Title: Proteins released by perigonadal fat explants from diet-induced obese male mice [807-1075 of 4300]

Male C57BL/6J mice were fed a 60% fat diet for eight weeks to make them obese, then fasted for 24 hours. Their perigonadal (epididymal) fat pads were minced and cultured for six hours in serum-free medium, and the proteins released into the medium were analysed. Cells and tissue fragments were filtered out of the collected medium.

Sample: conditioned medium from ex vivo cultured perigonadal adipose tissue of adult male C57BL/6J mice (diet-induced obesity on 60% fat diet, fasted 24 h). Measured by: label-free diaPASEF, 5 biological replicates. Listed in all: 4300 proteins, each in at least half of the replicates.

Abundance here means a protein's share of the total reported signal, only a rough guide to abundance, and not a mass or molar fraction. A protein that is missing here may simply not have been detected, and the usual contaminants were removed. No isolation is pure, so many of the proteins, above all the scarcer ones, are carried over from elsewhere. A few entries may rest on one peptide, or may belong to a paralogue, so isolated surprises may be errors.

1-phosphatidylinositol 4,5-bisphosphate phosphodiesterase delta-1 (Plcd1): 0.022%; ATP synthase F(1) complex catalytic subunit beta, mitochondrial (Atp5f1b): 0.022%, known location: mitochondrion; Ubiquitin-like modifier-activating enzyme ATG7 (Atg7): 0.022%, known location: cytoplasm and preautophagosomal structure; Selenoprotein P (Selenop): 0.022%, known location: secreted; 26S proteasome non-ATPase regulatory subunit 14 (Psmd14): 0.022%; 26S proteasome regulatory subunit 4 (Psmc1): 0.022%, known location: cytoplasm and nucleus; Isoaspartyl peptidase/L-asparaginase (Asrgl1): 0.022%, known location: cytoplasm; Asparagine--tRNA ligase, cytoplasmic (Nars1): 0.022%, known location: cytoplasm; Stathmin (Stmn1): 0.022%, known location: cytoplasm and cytoskeleton; H-2 class I histocompatibility antigen, D-K alpha chain (H2-D1): 0.021%, known location: membrane; Eukaryotic translation initiation factor 2A (Eif2a): 0.021%; Large ribosomal subunit protein eL22 (Rpl22): 0.021%, known location: cytoplasm; Isovaleryl-CoA dehydrogenase, mitochondrial (Ivd): 0.021%, known location: mitochondrion; Chondroitin sulfate proteoglycan 4 (Cspg4): 0.021%, known location: cell membrane and apical cell membrane; Malignant T-cell-amplified sequence 1 (Mcts1): 0.021%, known location: cytoplasm; Dihydropyrimidinase-related protein 2 (Dpysl2): 0.021%, known location: cytoplasm and cytosol; 26S proteasome non-ATPase regulatory subunit 12 (Psmd12): 0.021%; Adenylosuccinate lyase (Adsl): 0.021%; Eukaryotic translation initiation factor 3 subunit C (Eif3c): 0.021%, known location: cytoplasm; Mitotic checkpoint protein BUB3 (Bub3): 0.021%, known location: nucleus and chromosome; Collagen alpha-2(I) chain (Col1a2): 0.021%, known location: secreted and extracellular space; Rho-associated protein kinase 2 (Rock2): 0.021%, known location: cytoplasm and cell membrane; Target of Myb1 membrane trafficking protein (Tom1): 0.021%, known location: cytoplasm and endosome membrane; Selenide, water dikinase 1 (Sephs1): 0.021%, known location: cell membrane and nucleus; UDP-N-acetylhexosamine pyrophosphorylase (Uap1): 0.021%, known location: cytoplasm and cytosol.
6-pyruvoyl tetrahydrobiopterin synthase (Pts): 0.021%; Proteasome subunit beta type-6 (Psmb6): 0.021%, known location: cytoplasm and nucleus; UV excision repair protein RAD23 homolog B (Rad23b): 0.021%, known location: nucleus and cytoplasm; Large ribosomal subunit protein eL18 (Rpl18): 0.021%, known location: cytoplasm and cytosol; Aflatoxin B1 aldehyde reductase member 2 (Akr7a2): 0.021%, known location: mitochondrion and Golgi; Argininosuccinate lyase (Asl): 0.021%; Glucosidase 2 subunit beta (Prkcsh): 0.021%, known location: endoplasmic reticulum; Electron transfer flavoprotein subunit beta (Etfb): 0.021%, known location: mitochondrion; Leukocyte elastase inhibitor A (Serpinb1a): 0.021%, known location: secreted and cytoplasm; Ubiquitin-like modifier-activating enzyme 5 (Uba5): 0.021%, known location: cytoplasm and nucleus; N-acyl-aromatic-L-amino acid amidohydrolase (carboxylate-forming) (Acy3): 0.021%, known location: apical cell membrane and cytoplasm; Protein SET (Set): 0.021%, known location: cytoplasm and cytosol; T-complex protein 1 subunit eta (Cct7): 0.021%, known location: cytoplasm; 26S proteasome regulatory subunit 10B (Psmc6): 0.02%, known location: cytoplasm and nucleus; MAP7 domain-containing protein 1 (Map7d1): 0.02%, known location: cytoplasm and cytoskeleton; Very-long-chain enoyl-CoA reductase (Tecr): 0.02%, known location: endoplasmic reticulum; ATP-dependent 6-phosphofructokinase, platelet type (Pfkp): 0.02%, known location: cytoplasm; Enoyl-[acyl-carrier-protein] reductase, mitochondrial (Mecr): 0.02%, known location: mitochondrion; BolA-like protein 1 (Bola1): 0.02%, known location: mitochondrion; Serine/arginine-rich splicing factor 1 (Srsf1): 0.02%, known location: cytoplasm and nucleus; Cytochrome c oxidase subunit 4 isoform 1, mitochondrial (Cox4i1): 0.02%, known location: mitochondrion; Centrosomal protein of 170 kDa (Cep170): 0.02%, known location: cytoplasm and cytoskeleton; Endoplasmic reticulum resident protein 29 (Erp29): 0.02%, known location: endoplasmic reticulum and melanosome; Protein disulfide-isomerase A4 (Pdia4): 0.02%, known location: endoplasmic reticulum and melanosome; Ubiquitin-conjugating enzyme E2 H (Ube2h): 0.02%.
Thioredoxin domain-containing protein 5 (Txndc5): 0.02%, known location: endoplasmic reticulum; Serine/threonine-protein phosphatase 2A 55 kDa regulatory subunit B alpha isoform (Ppp2r2a): 0.02%; Latent-transforming growth factor beta-binding protein 2 (Ltbp2): 0.02%, known location: secreted and extracellular space; Enhancer of rudimentary homolog (Erh): 0.02%, known location: nucleus; Brain acid soluble protein 1 (Basp1): 0.02%, known location: cell membrane and cell projection; Apoptosis regulator BAX (Bax): 0.02%, known location: mitochondrion and cytoplasm; Pyridoxal phosphate homeostasis protein (Plpbp): 0.02%; Peroxiredoxin-like 2A (Prxl2a): 0.02%, known location: cytoplasm and secreted; Macrophage mannose receptor 1 (Mrc1): 0.02%, known location: endosome membrane and cell membrane; 26S proteasome regulatory subunit 6A (Psmc3): 0.02%, known location: cytoplasm and nucleus; Amyloid-beta precursor protein (App): 0.02%, known location: cell membrane and membrane; Threonine synthase-like 2 (Thnsl2): 0.02%; Coatomer subunit alpha (Copa): 0.02%, known location: cytoplasm and Golgi; Histone-lysine N-methyltransferase SETD7 (Setd7): 0.02%, known location: nucleus and chromosome; Eukaryotic translation initiation factor 2 subunit 3, X-linked (Eif2s3x): 0.02%, known location: cytoplasm and cytosol; AP-2 complex subunit beta (Ap2b1): 0.02%, known location: cell membrane and membrane; Valine--tRNA ligase (Vars1): 0.02%; Fermitin family homolog 3 (Fermt3): 0.02%, known location: cell projection and podosome; Sorting nexin-3 (Snx3): 0.02%, known location: early endosome and cytoplasmic vesicle; Programmed cell death 6-interacting protein (Pdcd6ip): 0.02%, known location: cytoplasm and cytosol; 2,4-dienoyl-CoA reductase [(3E)-enoyl-CoA-producing], mitochondrial (Decr1): 0.02%, known location: mitochondrion; Peptidyl-prolyl cis-trans isomerase D (Ppid): 0.019%, known location: cytoplasm and nucleus; Signal transducing adapter molecule 1 (Stam): 0.019%, known location: cytoplasm and early endosome membrane; Proteasome subunit beta type-7 (Psmb7): 0.019%, known location: cytoplasm and nucleus; Ragulator complex protein LAMTOR3 (Lamtor3): 0.019%, known location: late endosome membrane.
Complement C1q subcomponent subunit A (C1qa): 0.019%, known location: secreted and cell surface; Mitogen-activated protein kinase 1 (Mapk1): 0.019%, known location: cytoplasm and cytoskeleton; Major prion protein (Prnp): 0.019%, known location: cell membrane and Golgi; ATP-dependent (S)-NAD(P)H-hydrate dehydratase (Naxd): 0.019%, known location: mitochondrion; Nucleolar protein 3 (Nol3): 0.019%, known location: cytoplasm and mitochondrion; Glutamine amidotransferase-like class 1 domain-containing protein 3, mitochondrial (Gatd3): 0.019%, known location: mitochondrion; COP9 signalosome complex subunit 1 (Gps1): 0.019%, known location: cytoplasm and nucleus; Putative hydrolase DDAH2 (Ddah2): 0.019%, known location: cytoplasm and mitochondrion; Tyrosine-protein kinase ABL2 (Abl2): 0.019%, known location: cytoplasm and cytoskeleton; Plectin (Plec): 0.019%, known location: cytoplasm and cytoskeleton; Quinone oxidoreductase (Cryz): 0.019%, known location: cytoplasm; Inter-alpha-trypsin inhibitor heavy chain H3 (Itih3): 0.019%, known location: secreted; Coagulation factor XII (F12): 0.019%, known location: secreted; Glutamine--tRNA ligase (Qars1): 0.019%, known location: cytoplasm and cytosol; Acyl-coenzyme A thioesterase 9, mitochondrial (Acot9): 0.019%, known location: mitochondrion; Prefoldin subunit 2 (Pfdn2): 0.019%, known location: nucleus and cytoplasm; Insulin-like growth factor-binding protein complex acid labile subunit (Igfals): 0.019%, known location: secreted and extracellular space; Inter-alpha-trypsin inhibitor heavy chain H5 (Itih5): 0.019%, known location: secreted; Bifunctional coenzyme A synthase (Coasy): 0.019%, known location: cytoplasm and mitochondrion; Large ribosomal subunit protein uL4 (Rpl4): 0.019%, known location: cytoplasm; Protein arginine N-methyltransferase 5 (Prmt5): 0.019%, known location: cytoplasm and nucleus; Small ribosomal subunit protein uS10 (Rps20): 0.019%, known location: cytoplasm; Aldehyde oxidase 1 (Aox1): 0.019%, known location: cytoplasm; Proteasome activator complex subunit 3 (Psme3): 0.019%, known location: nucleus and cytoplasm; Septin-10 (Septin10): 0.019%, known location: cytoplasm and cytoskeleton.
Inositol monophosphatase 1 (Impa1): 0.019%, known location: cytoplasm; Alpha-internexin (Ina): 0.019%; Ras GTPase-activating-like protein IQGAP2 (Iqgap2): 0.018%; D-glutamate cyclase, mitochondrial (Dglucy): 0.018%, known location: mitochondrion; 26S proteasome non-ATPase regulatory subunit 4 (Psmd4): 0.018%; Alpha-amylase 1 (Amy1): 0.018%, known location: secreted; Complement component C9 (C9): 0.018%, known location: secreted and target cell membrane; 26S proteasome non-ATPase regulatory subunit 1 (Psmd1): 0.018%; Golgi reassembly-stacking protein 2 (Gorasp2): 0.018%, known location: Golgi and endoplasmic reticulum; Aldo-keto reductase family 1 member C13 (Akr1c13): 0.018%; Large ribosomal subunit protein eL8 (Rpl7a): 0.018%, known location: cytoplasm; Growth-regulated alpha protein (Cxcl1): 0.018%, known location: secreted; 2-oxoglutarate dehydrogenase complex component E1 (Ogdh): 0.018%, known location: mitochondrion and nucleus; Dynactin subunit 4 (Dctn4): 0.018%, known location: cytoplasm and cytoskeleton; Protein canopy homolog 2 (Cnpy2): 0.018%, known location: endoplasmic reticulum; Lymphocyte-specific protein 1 (Lsp1): 0.018%, known location: cell membrane; Eukaryotic translation initiation factor 1 (Eif1): 0.018%, known location: cytoplasm; Glucosamine-6-phosphate deaminase 1 (Gnpda1): 0.018%, known location: cytoplasm; Prostaglandin reductase 1 (Ptgr1): 0.018%, known location: cytoplasm; Eukaryotic translation initiation factor 3 subunit I (Eif3i): 0.018%, known location: cytoplasm; Small ribosomal subunit protein RACK1 (Rack1): 0.018%, known location: cell membrane and cytoplasm; C4b-binding protein (C4bpa): 0.018%, known location: secreted; Polyadenylate-binding protein 1 (Pabpc1): 0.018%, known location: cytoplasm and stress granule; Serine/threonine-protein phosphatase CPPED1 (Cpped1): 0.018%, known location: cytoplasm; Ankyrin-2 (Ank2): 0.018%, known location: cytoplasm and cytoskeleton.
Clustered mitochondria protein homolog (Cluh): 0.018%, known location: cytoplasm and cytoplasmic granule; Dipeptidyl peptidase 1 (Ctsc): 0.018%, known location: lysosome; Gephyrin (Gphn): 0.018%, known location: postsynaptic cell membrane and cell membrane; Carboxypeptidase Q (Cpq): 0.018%, known location: endoplasmic reticulum and Golgi; Annexin A6 (Anxa6): 0.018%, known location: cytoplasm and melanosome; Glycosylphosphatidylinositol-anchored high density lipoprotein-binding protein 1 (Gpihbp1): 0.018%, known location: apical cell membrane and basolateral cell membrane; Insulin-degrading enzyme (Ide): 0.018%, known location: cytoplasm and cytosol; Pterin-4-alpha-carbinolamine dehydratase (Pcbd1): 0.018%, known location: cytoplasm and nucleus; Growth arrest-specific protein 7 (Gas7): 0.018%, known location: cytoplasm; Eukaryotic translation initiation factor 2 subunit 3, Y-linked (Eif2s3y): 0.018%; Thymosin beta-4 (Tmsb4x): 0.018%, known location: cytoplasm and cytoskeleton; Ubiquitin carboxyl-terminal hydrolase isozyme L5 (Uchl5): 0.018%, known location: cytoplasm and nucleus; S-methyl-5'-thioadenosine phosphorylase (Mtap): 0.018%, known location: cytoplasm and nucleus; Sepiapterin reductase (Spr): 0.017%, known location: cytoplasm; Complement component C8 alpha chain (C8a): 0.017%, known location: secreted and target cell membrane; Succinate dehydrogenase [ubiquinone] flavoprotein subunit, mitochondrial (Sdha): 0.017%, known location: mitochondrion; Protein-tyrosine kinase 2-beta (Ptk2b): 0.017%, known location: cytoplasm and perinuclear region; Major vault protein (Mvp): 0.017%, known location: cytoplasm and nucleus; Signal transducer and activator of transcription 1 (Stat1): 0.017%, known location: cytoplasm and nucleus; U6 snRNA-associated Sm-like protein LSm5 (Lsm5): 0.017%, known location: nucleus; RAC-beta serine/threonine-protein kinase (Akt2): 0.017%, known location: cytoplasm and nucleus; UDP-glucose 4-epimerase (Gale): 0.017%; Ras-related protein Rab-5C (Rab5c): 0.017%, known location: cell membrane and early endosome membrane; Indolethylamine N-methyltransferase (Inmt): 0.017%, known location: cytoplasm; Protein NLRC3 (Nlrc3): 0.017%, known location: cytoplasm.
Cytoglobin (Cygb): 0.017%, known location: cytoplasm and nucleus; Methylmalonyl-CoA mutase, mitochondrial (Mmut): 0.017%, known location: mitochondrion and cytoplasm; Large ribosomal subunit protein eL31 (Rpl31): 0.017%, known location: cytoplasm; L-xylulose reductase (Dcxr): 0.017%, known location: membrane and apical cell membrane; Programmed cell death protein 5 (Pdcd5): 0.017%; Epidermal growth factor receptor substrate 15 (Eps15): 0.017%, known location: cytoplasm and cell membrane; Procathepsin L (Ctsl): 0.017%, known location: lysosome and apical cell membrane; Myosin light chain kinase, smooth muscle (Mylk): 0.017%, known location: cytoplasm and cell projection; Eukaryotic translation initiation factor 6 (Eif6): 0.017%, known location: cytoplasm and nucleus; COP9 signalosome complex subunit 7a (Cops7a): 0.017%, known location: cytoplasm and nucleus; Lysophospholipase-like protein 1 (Lyplal1): 0.017%, known location: cytoplasm and cytosol; Protein S100-A1 (S100a1): 0.017%, known location: cytoplasm and sarcoplasmic reticulum; Twinfilin-2 (Twf2): 0.017%, known location: cytoplasm and cytoskeleton; Histone H1.5 (H1-5): 0.017%, known location: nucleus and chromosome; Endophilin-B1 (Sh3glb1): 0.017%, known location: cytoplasm and Golgi; Prolow-density lipoprotein receptor-related protein 1 (Lrp1): 0.017%, known location: cell membrane and membrane; CXXC motif containing zinc binding protein (Czib): 0.017%; Serine/threonine-protein phosphatase 2B catalytic subunit beta isoform (Ppp3cb): 0.016%, known location: cytoplasm; Ornithine aminotransferase, mitochondrial (Oat): 0.016%, known location: mitochondrion; Small nuclear ribonucleoprotein G (Snrpg): 0.016%, known location: cytoplasm and cytosol; Complement C1s-1 subcomponent (C1s1): 0.016%, known location: secreted and cell surface; MYG1 exonuclease (Myg1): 0.016%, known location: nucleus and nucleoplasm; N-acetylmuramoyl-L-alanine amidase (Pglyrp2): 0.016%, known location: secreted and membrane; Adipocyte enhancer-binding protein 1 (Aebp1): 0.016%, known location: secreted and cytoplasm; N-acetylneuraminate-9-phosphate synthase (Nans): 0.016%, known location: cytoplasm.
Phenylalanine--tRNA ligase beta subunit (Farsb): 0.016%, known location: cytoplasm; Protein CutA (Cuta): 0.016%; Tubulin-specific chaperone D (Tbcd): 0.016%, known location: cell junction and tight junction; Apoptosis-associated speck-like protein containing a CARD (Pycard): 0.016%, known location: cytoplasm and inflammasome; Proteasome subunit beta type-9 (Psmb9): 0.016%, known location: cytoplasm and nucleus; B-cell receptor-associated protein 31 (Bcap31): 0.016%, known location: endoplasmic reticulum; Ragulator complex protein LAMTOR1 (Lamtor1): 0.016%, known location: lysosome and late endosome membrane; V-type proton ATPase subunit H (Atp6v1h): 0.016%, known location: cytoplasmic vesicle and clathrin-coated vesicle membrane; Dual specificity mitogen-activated protein kinase kinase 1 (Map2k1): 0.016%, known location: cytoplasm and cytoskeleton; Proteasomal ubiquitin receptor ADRM1 (Adrm1): 0.016%, known location: cytoplasm and nucleus; Angiotensin-converting enzyme (Ace): 0.016%, known location: cell membrane and cytoplasm; Intermembrane lipid transfer protein VPS13B (Vps13b): 0.016%, known location: recycling endosome membrane and cytoplasmic vesicle; Latent-transforming growth factor beta-binding protein 4 (Ltbp4): 0.016%, known location: secreted and extracellular space; Tryptophan--tRNA ligase, cytoplasmic (Wars1): 0.016%, known location: cytoplasm; Programmed cell death protein 10 (Pdcd10): 0.016%, known location: cytoplasm and Golgi; 1-acylglycerol-3-phosphate O-acyltransferase ABHD5 (Abhd5): 0.016%, known location: cytoplasm and lipid droplet; Ubiquitin-conjugating enzyme E2 R2 (Ube2r2): 0.016%; Hexokinase-1 (Hk1): 0.016%, known location: mitochondrion and cytoplasm; Small COPII coat GTPase SAR1B (Sar1b): 0.016%, known location: endoplasmic reticulum and Golgi; Nectin-2 (Nectin2): 0.016%, known location: cell membrane; 3-hydroxyacyl-CoA dehydrogenase type-2 (Hsd17b10): 0.016%, known location: mitochondrion; Heme oxygenase 1 (Hmox1): 0.016%, known location: endoplasmic reticulum; NIF3-like protein 1 (Nif3l1): 0.016%, known location: cytoplasm and nucleus; Guanine nucleotide-binding protein G(I)/G(S)/G(O) subunit gamma-12 (Gng12): 0.016%, known location: cell membrane; ATP-dependent RNA helicase DDX3Y (Ddx3y): 0.016%, known location: cytoplasm and nucleus.
Ras-related protein Rab-2A (Rab2a): 0.016%, known location: endoplasmic reticulum and melanosome; Cytosolic acyl coenzyme A thioester hydrolase (Acot7): 0.016%, known location: cytoplasm and cytosol; Alpha-adducin (Add1): 0.016%, known location: cytoplasm and cytoskeleton; Cullin-3 (Cul3): 0.016%, known location: nucleus and Golgi; Astrocytic phosphoprotein PEA-15 (Pea15): 0.016%, known location: cytoplasm; Barrier-to-autointegration factor (Banf1): 0.016%, known location: nucleus and chromosome; Complement component C8 beta chain (C8b): 0.016%, known location: secreted and target cell membrane; Nardilysin (Nrdc): 0.016%, known location: mitochondrion and cell projection; NudC domain-containing protein 2 (Nudcd2): 0.016%, known location: chromosome and centromere; Lysophosphatidic acid phosphatase type 6 (Acp6): 0.016%, known location: mitochondrion; Pro-cathepsin H (Ctsh): 0.015%, known location: lysosome; Scaffold protein ILK (Ilk): 0.015%, known location: cell junction and focal adhesion; Glutathione S-transferase theta-2 (Gstt2): 0.015%, known location: cytoplasm and cytosol; PDZ and LIM domain protein 5 (Pdlim5): 0.015%, known location: postsynaptic density and presynapse; Protein MEMO1 (Memo1): 0.015%; Eukaryotic translation initiation factor 3 subunit B (Eif3b): 0.015%, known location: cytoplasm and stress granule; Repulsive guidance molecule A (Rgma): 0.015%, known location: cell membrane; Thiopurine S-methyltransferase (Tpmt): 0.015%, known location: cytoplasm; Eukaryotic translation initiation factor 3 subunit F (Eif3f): 0.015%, known location: cytoplasm; Oligoribonuclease, mitochondrial (Rexo2): 0.015%, known location: mitochondrion and cytoplasm; Complement C1q and tumor necrosis factor-related protein 9 (C1qtnf9): 0.015%, known location: secreted; 1-acyl-sn-glycerol-3-phosphate acyltransferase beta (Agpat2): 0.015%, known location: endoplasmic reticulum; RNA transcription, translation and transport factor protein (RTRAF): 0.015%, known location: nucleus and cytoplasm; Thimet oligopeptidase (Thop1): 0.015%, known location: cytoplasm; Calcium/calmodulin-dependent protein kinase type 1 (Camk1): 0.015%, known location: cytoplasm and nucleus.
NADH-cytochrome b5 reductase 3 (Cyb5r3): 0.015%, known location: endoplasmic reticulum and mitochondrion; Ubiquitin carboxyl-terminal hydrolase isozyme L3 (Uchl3): 0.015%, known location: cytoplasm; Cysteine-rich protein 1 (Crip1): 0.015%; V-type proton ATPase subunit C 1 (Atp6v1c1): 0.015%, known location: cytoplasmic vesicle and secretory vesicle; V-type proton ATPase subunit D (Atp6v1d): 0.015%, known location: membrane and cytoplasmic vesicle; Legumain (Lgmn): 0.015%, known location: lysosome; Histamine N-methyltransferase (Hnmt): 0.015%, known location: cytoplasm; Phosphoacetylglucosamine mutase (Pgm3): 0.015%; Intermembrane lipid transfer protein VPS13C (Vps13c): 0.015%, known location: mitochondrion and lipid droplet; Transcobalamin-2 (Tcn2): 0.015%, known location: secreted; SH3 domain-containing kinase-binding protein 1 (Sh3kbp1): 0.015%, known location: cytoplasm and cytoskeleton; Density-regulated protein (Denr): 0.015%, known location: cytoplasm; Asparagine synthetase [glutamine-hydrolyzing] (Asns): 0.015%; Jupiter microtubule associated homolog 2 (Jpt2): 0.015%, known location: cytoplasm and nucleus; Protein Noxp20 (Fam114a1): 0.015%, known location: cytoplasm; 26S proteasome non-ATPase regulatory subunit 6 (Psmd6): 0.015%; Proteasome subunit beta type-8 (Psmb8): 0.015%, known location: cytoplasm and nucleus; Replication termination factor 2 (Rtf2): 0.015%, known location: chromosome; c-Myc-binding protein (Mycbp): 0.015%, known location: cytoplasm and nucleus; Eukaryotic translation initiation factor 2 subunit 2 (Eif2s2): 0.015%, known location: cytoplasm and cytosol; GDH/6PGL endoplasmic bifunctional protein (H6pd): 0.015%, known location: endoplasmic reticulum; Ragulator complex protein LAMTOR2 (Lamtor2): 0.015%, known location: late endosome membrane and lysosome; Small ribosomal subunit protein uS3 (Rps3): 0.015%, known location: cytoplasm and nucleus; Large ribosomal subunit protein uL5 (Rpl11): 0.015%, known location: nucleus and nucleolus; AP-2 complex subunit sigma (Ap2s1): 0.015%, known location: cell membrane and membrane.
Glypican-1 (Gpc1): 0.015%, known location: cell membrane and endosome; Hippocalcin-like protein 1 (Hpcal1): 0.015%, known location: membrane; WD repeat-containing protein 91 (Wdr91): 0.015%, known location: early endosome membrane and late endosome membrane; Serpin H1 (Serpinh1): 0.015%, known location: endoplasmic reticulum; Ribosomal protein S6 kinase alpha-3 (Rps6ka3): 0.015%, known location: nucleus and cytoplasm; Extracellular matrix protein 1 (Ecm1): 0.015%, known location: secreted and extracellular space; Pyridoxal-dependent decarboxylase domain-containing protein 1 (Pdxdc1): 0.015%; Alpha-soluble NSF attachment protein (Napa): 0.015%, known location: cell membrane; Keratin, type I cytoskeletal 19 (Krt19): 0.015%; Phosphopantothenate--cysteine ligase (Ppcs): 0.015%; Glycerol-3-phosphate phosphatase (Pgp): 0.015%; Guanine nucleotide-binding protein G(i) subunit alpha-2 (Gnai2): 0.015%, known location: cytoplasm and cytoskeleton; Large ribosomal subunit protein uL29 (Rpl35): 0.014%, known location: cytoplasm; C-X-C motif chemokine 2 (Cxcl2): 0.014%, known location: secreted; Glutathione reductase, mitochondrial (Gsr): 0.014%, known location: mitochondrion and cytoplasm; Glutamine amidotransferase-like class 1 domain-containing protein 1 (Gatd1): 0.014%, known location: secreted and early endosome; Glutathione S-transferase Mu 6 (Gstm6): 0.014%, known location: cytoplasm; Small nuclear ribonucleoprotein-associated protein B (Snrpb/Snrpn): 0.014%, known location: cytoplasm and cytosol; Platelet glycoprotein 4 (Cd36): 0.014%, known location: cell membrane and apical cell membrane.